PIWIL2 (Piwi-like protein 2), Homo sapiens

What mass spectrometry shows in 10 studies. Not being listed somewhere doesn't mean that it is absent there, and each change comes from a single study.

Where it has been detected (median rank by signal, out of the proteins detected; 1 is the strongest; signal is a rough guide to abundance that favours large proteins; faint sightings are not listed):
• testis: #600 of 3900 (2 studies, 380 to 820)
• D283 Med cells: #1600 of 9600 (1 study)
• HUVEC: #3000 of 6500 (1 study)
• mammary epithelial and breast cancer cell lines: #2700 of 4300 (1 study)
• tumor: #3300 of 6200 (1 study)
• OECM-1 cells: #3900 of 6700 (1 study)
• 1BR3-hTERT cells: #4600 of 7400 (1 study)
• iPSC-derived dopaminergic neurons: #6100 of 8800 (1 study)

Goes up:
• Sertoli cell only syndrome vs obstructive azoospermia with normal spermatogenesis, in formalin-fixed paraffin-embedded testis biopsies from men with azoospermia: 2.7× (n=9)
• 1 mM glyoxal (48 h) vs untreated, in primary human umbilical vein endothelial cells (HUVEC): 1.6× (n=4)